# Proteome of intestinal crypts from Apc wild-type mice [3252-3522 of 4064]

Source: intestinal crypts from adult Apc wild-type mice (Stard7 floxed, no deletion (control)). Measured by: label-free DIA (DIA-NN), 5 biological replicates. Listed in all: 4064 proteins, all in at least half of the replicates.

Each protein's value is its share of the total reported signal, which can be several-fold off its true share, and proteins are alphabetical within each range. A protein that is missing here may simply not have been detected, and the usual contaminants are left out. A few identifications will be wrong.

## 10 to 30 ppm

| gene name | description |
| --- | --- |
| Abcd3 | ATP-binding cassette sub-family D member 3 |
| Actr6 | Actin-related protein 6 |
| Agfg2 | Arf-GAP domain and FG repeat-containing protein 2 |
| Aldh3a2 | Aldehyde dehydrogenase family 3 member A2 |
| Ankrd17 | Ankyrin repeat domain-containing protein 17 |
| Apc | Adenomatous polyposis coli protein |
| Atp2c2 | Calcium-transporting ATPase type 2C member 2 |
| Bckdk | Branched-chain alpha-ketoacid dehydrogenase kinase |
| Caskin2 | Caskin-2 |
| Cbx1 | Chromobox protein homolog 1 |
| Cdk9 | Cyclin-dependent kinase 9 |
| Cep131 | Centrosomal protein of 131 kDa |
| Chkb | Choline/ethanolamine kinase |
| Cotl1 | Coactosin-like protein |
| Ctsl | Procathepsin L |
| Dcaf1 | DDB1- and CUL4-associated factor 1 |
| Ebag9 | Receptor-binding cancer antigen expressed on SiSo cells |
| Eif2ak2 | Interferon-induced, double-stranded RNA-activated protein kinase |
| Eif3k | Eukaryotic translation initiation factor 3 subunit K |
| Etfrf1 | Electron transfer flavoprotein regulatory factor 1 |
| Fat3 | Protocadherin Fat 3 |
| Fer1l6 | Fer-1-like 6 (C. elegans) |
| Git2 | ARF GTPase-activating protein GIT2 |
| Gmppb | Mannose-1-phosphate guanylyltransferase catalytic subunit beta |
| Gpatch1 | G patch domain-containing protein 1 |
| Grpel2 | GrpE protein homolog 2, mitochondrial |
| Gsta2/Gsta1 | Glutathione S-transferase A2 |
| Hck | Tyrosine-protein kinase HCK |
| Hmbs | Porphobilinogen deaminase |
| Hoxa13 | Homeobox protein Hox-A13 |
| Hpcal1 | Hippocalcin-like protein 1 |
| Hpx | Hemopexin |
| Hs1bp3 | HCLS1-binding protein 3 |
| Ifi35 | Interferon-induced 35 kDa protein homolog |
| Igbp1 | Immunoglobulin-binding protein 1 |
| Igsf8 | Immunoglobulin superfamily member 8 |
| Inpp1 | Inositol polyphosphate 1-phosphatase |
| Ipo4 | Importin-4 |
| Kdm3b | Lysine-specific demethylase 3B |
| Lrrc66 | Leucine-rich repeat-containing protein 66 |
| Lsm8 | U6 snRNA-associated Sm-like protein LSm8 |
| Lzts3 | Leucine zipper putative tumor suppressor 3 |
| Mcc | Mutated in colorectal cancers |
| Mettl27 | Methyltransferase-like 27 |
| Mre11 | Double-strand break repair protein MRE11 |
| Nadk | NAD kinase |
| Neb | Nebulin |
| Nek7 | Serine/threonine-protein kinase Nek7 |
| Nup54 | Nuclear pore complex protein Nup54 |
| Ogt | UDP-N-acetylglucosamine--peptide N-acetylglucosaminyltransferase 110 kDa subunit |
| P33monox | Putative monooxygenase p33MONOX |
| Pdzd8 | PDZ domain-containing protein 8 |
| Pheta1 | Sesquipedalian-1 |
| Phf10 | PHD finger protein 10 |
| Ppp4r1 | Serine/threonine-protein phosphatase 4 regulatory subunit 1 |
| Ptprf | Receptor-type tyrosine-protein phosphatase F |
| Pum2/Pum1 | Pumilio homolog 2 |
| Pxn | Paxillin |
| Q3U6N9 | UPF0488 protein C8orf33 homolog |
| Rai14 | Ankycorbin |
| Rasef | Ras and EF-hand domain-containing protein homolog |
| Rassf6 | Ras association domain-containing protein 6 |
| Rbck1 | RanBP-type and C3HC4-type zinc finger-containing protein 1 |
| Rbms2 | RNA-binding motif, single-stranded-interacting protein 2 |
| Rcc2 | Protein RCC2 |
| Rela | Transcription factor p65 |
| Rictor | Rapamycin-insensitive companion of mTOR |
| Rmdn1 | Regulator of microtubule dynamics protein 1 |
| Rps15 | Small ribosomal subunit protein uS19 |
| Rsrp1 | Arginine/serine-rich protein 1 |
| Samd1 | Sterile alpha motif domain-containing protein 1 |
| Sardh | Sarcosine dehydrogenase, mitochondrial |
| Smg9 | Nonsense-mediated mRNA decay factor SMG9 |
| Snrpg | Small nuclear ribonucleoprotein G |
| Srp54 | Signal recognition particle subunit SRP54 |
| Stx8 | Syntaxin-8 |
| Stxbp1 | Syntaxin-binding protein 1 |
| Sumf2 | Inactive C-alpha-formylglycine-generating enzyme 2 |
| Taco1 | Translational activator of cytochrome c oxidase 1 |
| Trappc11 | Trafficking protein particle complex subunit 11 |
| Txndc9 | Thioredoxin domain-containing protein 9 |
| Uchl3 | Ubiquitin carboxyl-terminal hydrolase isozyme L3 |
| Upf2 | Regulator of nonsense transcripts 2 |
| Vamp8 | Vesicle-associated membrane protein 8 |
| Vps13c | Intermembrane lipid transfer protein VPS13C |
| Washc1 | WASH complex subunit 1 |
| Znf280c | Zinc finger protein 280C |
| Znf516 | Zinc finger protein 516 |
| Znrf2 | E3 ubiquitin-protein ligase ZNRF2 |

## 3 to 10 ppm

| gene | description |
| --- | --- |
| Abat | 4-aminobutyrate aminotransferase, mitochondrial |
| Abi3 | ABI gene family member 3 |
| Acadsb | Short/branched chain specific acyl-CoA dehydrogenase, mitochondrial |
| Adam10 | Disintegrin and metalloproteinase domain-containing protein 10 |
| Adam17 | Disintegrin and metalloproteinase domain-containing protein 17 |
| Aftph | Aftiphilin |
| Aimp2 | Aminoacyl tRNA synthase complex-interacting multifunctional protein 2 |
| Akr1c12 | Aldo-keto reductase a |
| Alkbh5 | RNA demethylase ALKBH5 |
| Ambra1 | Activating molecule in BECN1-regulated autophagy protein 1 |
| Ank1 | Ankyrin-1 |
| Ap2a2 | AP-2 complex subunit alpha-2 |
| Ap3s1 | AP-3 complex subunit sigma-1 |
| Araf | Serine/threonine-protein kinase A-Raf |
| Arhgap18 | Rho GTPase-activating protein 18 |
| Arhgef12 | Rho guanine nucleotide exchange factor 12 |
| Arhgef40 | Rho guanine nucleotide exchange factor 40 |
| Armc10 | Armadillo repeat-containing protein 10 |
| Atf7ip | Activating transcription factor 7-interacting protein 1 |
| Atg16l1 | Autophagy-related protein 16-1 |
| Atp13a1 | Endoplasmic reticulum transmembrane helix translocase |
| Atp6v0a1 | V-type proton ATPase 116 kDa subunit a 1 |
| Bag3 | BAG family molecular chaperone regulator 3 |
| Bcar3 | Breast cancer anti-estrogen resistance protein 3 homolog |
| Bin2 | Bridging integrator 2 |
| Ca8 | Carbonic anhydrase-related protein |
| Capns1 | Calpain small subunit 1 |
| Ccdc12 | Coiled-coil domain-containing protein 12 |
| Ccdc149 | Coiled-coil domain-containing 149 |
| Ccdc71l | Coiled-coil domain-containing 71-like |
| Ccdc85c | Coiled-coil domain-containing protein 85C |
| Cdk1 | Cyclin-dependent kinase 1 |
| Cdt1 | DNA replication factor Cdt1 |
| Cit | Citron Rho-interacting kinase |
| Clasp2 | CLIP-associating protein 2 |
| Clu | Clusterin |
| Col6a3 | Collagen, type VI, alpha 3 |
| Cope | Coatomer subunit epsilon |
| Cps1 | Carbamoyl-phosphate synthase [ammonia], mitochondrial |
| Crnkl1 | Crooked neck-like protein 1 |
| Cspg4 | Chondroitin sulfate proteoglycan 4 |
| Cul1 | Cullin-1 |
| Cyrib | CYFIP-related Rac1 interactor B |
| Dctn6 | Dynactin subunit 6 |
| Ddx20 | Probable ATP-dependent RNA helicase DDX20 |
| Dnajb12 | DnaJ homolog subfamily B member 12 |
| Dnajc25 | DnaJ homolog subfamily C member 25 |
| Dok1 | Docking protein 1 |
| Dpysl4 | Dihydropyrimidinase-related protein 4 |
| Dyrk1a | Dual specificity tyrosine-phosphorylation-regulated kinase 1A |
| Ear2 | Eosinophil cationic protein 2 |
| Eif5b | Eukaryotic translation initiation factor 5B |
| Elp4 | Elongator complex protein 4 |
| Epb41l5 | Band 4.1-like protein 5 |
| Ern2 | Serine/threonine-protein kinase/endoribonuclease IRE2 |
| Esrp2 | Epithelial splicing regulatory protein 2 |
| Exoc8 | Exocyst complex component 8 |
| Fhip1b | FHF complex subunit HOOK-interacting protein 1B |
| Flrt3 | Leucine-rich repeat transmembrane protein FLRT3 |
| Fsip2 | Fibrous sheath-interacting protein 2 |
| Gata6 | Transcription factor GATA-6 |
| Gng5 | Guanine nucleotide-binding protein G(I)/G(S)/G(O) subunit gamma-5 |
| Gpatch2 | G patch domain-containing protein 2 |
| Gprc5a | Retinoic acid-induced protein 3 |
| Gpx4 | Phospholipid hydroperoxide glutathione peroxidase GPX4 |
| Grcc10 | Protein C10 |
| Gtf3c5 | General transcription factor 3C polypeptide 5 |
| Gvin1 | Interferon-induced very large GTPase 1 |
| Hectd1 | E3 ubiquitin-protein ligase HECTD1 |
| Hectd3 | E3 ubiquitin-protein ligase HECTD3 |
| Hmg20b | SWI/SNF-related matrix-associated actin-dependent regulator of chromatin subfamily E member 1-related |
| Hsd17b13/Hsd17b11 | 17-beta-hydroxysteroid dehydrogenase 13 |
| Igdcc4 | Immunoglobulin superfamily DCC subclass member 4 |
| Igkv1-110 | Immunoglobulin kappa variable 1-110 |
| Igkv5-43 | Immunoglobulin kappa chain variable 5-43 |
| Irf2 | Interferon regulatory factor 2 |
| Kansl2 | KAT8 regulatory NSL complex subunit 2 |
| Kif15 | Kinesin-like protein KIF15 |
| Kif3b | Kinesin-like protein KIF3B |
| Kmt2d | Histone-lysine N-methyltransferase 2D |
| Kyat1 | Kynurenine--oxoglutarate transaminase 1 |
| Lama4 | Laminin subunit alpha-4 |
| Las1l | Ribosomal biogenesis protein LAS1L |
| Lig3 | DNA ligase 3 |
| Lmntd2 | Lamin tail domain-containing protein 2 |
| Lmtk2 | Serine/threonine-protein kinase LMTK2 |
| Lta4h | Leukotriene A-4 hydrolase |
| Macrod1 | ADP-ribose glycohydrolase MACROD1 |
| Map3k7 | Mitogen-activated protein kinase kinase kinase 7 |
| Mavs | Mitochondrial antiviral-signaling protein |
| Max | Protein max |
| Mcm4 | DNA replication licensing factor MCM4 |
| Med17 | Mediator of RNA polymerase II transcription subunit 17 |
| Mepce | 7SK snRNA methylphosphate capping enzyme |
| Mgat1 | Alpha-1,3-mannosyl-glycoprotein 2-beta-N-acetylglucosaminyltransferase |
| Mier1 | Mesoderm induction early response protein 1 |
| Mindy1 | Ubiquitin carboxyl-terminal hydrolase MINDY-1 |
| Mtfr1 | Mitochondrial fission regulator 1 |
| Naa50 | N-alpha-acetyltransferase 50 |
| Ndufaf8 | NADH dehydrogenase [ubiquinone] 1 alpha subcomplex assembly factor 8 |
| Nepro | Nucleolus and neural progenitor protein |
| Nhp2 | H/ACA ribonucleoprotein complex subunit 2 |
| Nit1 | Deaminated glutathione amidase |
| Nmnat3 | Nicotinamide/nicotinic acid mononucleotide adenylyltransferase 3 |
| Nol10 | Nucleolar protein 10 |
| Noxa1 | NADPH oxidase activator 1 |
| Nsdhl | Sterol-4-alpha-carboxylate 3-dehydrogenase, decarboxylating |
| Nt5c3b | 7-methylguanosine phosphate-specific 5'-nucleotidase |
| Nudt21 | Cleavage and polyadenylation specificity factor subunit 5 |
| Nudt4 | Diphosphoinositol polyphosphate phosphohydrolase 2 |
| Obscn | Obscurin |
| Otud7b | OTU domain-containing protein 7B |
| Paox | Peroxisomal N(1)-acetyl-spermine/spermidine oxidase |
| Pds5b | Sister chromatid cohesion protein PDS5 homolog B |
| Pex11b | Peroxisomal membrane protein 11B |
| Pik3c2a | Phosphatidylinositol 4-phosphate 3-kinase C2 domain-containing subunit alpha |
| Pola1 | DNA polymerase alpha catalytic subunit |
| Ppp5c | Serine/threonine-protein phosphatase 5 |
| Ppt1 | Palmitoyl-protein thioesterase 1 |
| Prkd2 | Serine/threonine-protein kinase D2 |
| Psph | Phosphoserine phosphatase |
| Ptk2b | Protein-tyrosine kinase 2-beta |
| Ptprn2 | Receptor-type tyrosine-protein phosphatase N2 |
| Pts | 6-pyruvoyl tetrahydrobiopterin synthase |
| Q80WR5 | UPF0688 protein C1orf174 homolog |
| Q91Z58 | Uncharacterized protein C6orf132 homolog |
| Rab3gap1 | Rab3 GTPase-activating protein catalytic subunit |
| Rabgap1/Rabgap1l | Rab GTPase-activating protein 1 |
| Rbm28 | RNA-binding protein 28 |
| Rbm47 | RNA-binding protein 47 |
| Rdh13 | Retinol dehydrogenase 13 |
| Repin1 | DNA-binding protein REPIN1 |
| Rexo2 | Oligoribonuclease, mitochondrial |
| Rfc1 | Replication factor C subunit 1 |
| Romo1 | Reactive oxygen species modulator 1 |
| Ror2 | Tyrosine-protein kinase transmembrane receptor ROR2 |
| Rps27l | Small ribosomal subunit protein eS27-like |
| Rrp7a | Ribosomal RNA-processing protein 7 homolog A |
| Rrp9 | U3 small nucleolar RNA-interacting protein 2 |
| Sash1 | SAM and SH3 domain-containing protein 1 |
| Sbno1 | Protein strawberry notch homolog 1 |
| Scaf8 | SR-related and CTD-associated factor 8 |
| Sdr39u1 | Epimerase family protein SDR39U1 |
| Sec16b | Protein transport protein Sec16B |
| Senp7 | Sentrin-specific protease 7 |
| Sephs1 | Selenide, water dikinase 1 |
| Sgsm3 | Small G protein signaling modulator 3 |
| Slc38a10 | Solute carrier family 38 member 10 |
| Slc39a4 | Zinc transporter ZIP4 |
| Slc4a1 | Band 3 anion transport protein |
| Smap1 | Stromal membrane-associated protein 1 |
| Smc4 | Structural maintenance of chromosomes protein 4 |
| Snrpf | Small nuclear ribonucleoprotein F |
| Sod2 | Superoxide dismutase [Mn], mitochondrial |
| Sorl1 | Sortilin-related receptor |
| Spart | Spartin |
| Spice1 | Spindle and centriole-associated protein 1 |
| Sppl2a | Signal peptide peptidase-like 2A |
| Srrm1 | Serine/arginine repetitive matrix protein 1 |
| Srxn1 | Sulfiredoxin-1 |
| Syf2 | Pre-mRNA-splicing factor SYF2 |
| Synm | Synemin |
| Taf10 | Transcription initiation factor TFIID subunit 10 |
| Tars3 | Threonine--tRNA ligase 2, cytoplasmic |
| Tgfb1i1 | Transforming growth factor beta-1-induced transcript 1 protein |
| Tgfbi | Transforming growth factor-beta-induced protein ig-h3 |
| Thbs3 | Thrombospondin-3 |
| Tm9sf4 | Transmembrane 9 superfamily member 4 |
| Tmcc1 | Transmembrane and coiled-coil domains protein 1 |
| Top2a | DNA topoisomerase 2-alpha |
| Trmt2a | tRNA (uracil-5-)-methyltransferase homolog A |
| Trpm4 | Transient receptor potential cation channel subfamily M member 4 |
| Tspyl1 | Testis-specific Y-encoded-like protein 1 |
| Tsr1 | Pre-rRNA-processing protein TSR1 homolog |
| Ttf1 | Transcription termination factor 1 |
| Txlna | Alpha-taxilin |
| Uri1 | Unconventional prefoldin RPB5 interactor |
| Usf1 | Upstream stimulatory factor 1 |
| Yars2 | Tyrosine--tRNA ligase, mitochondrial |
| Zdhhc20 | Palmitoyltransferase ZDHHC20 |
| Zfand1 | AN1-type zinc finger protein 1 |
| Znf655 | Zinc finger protein 655 |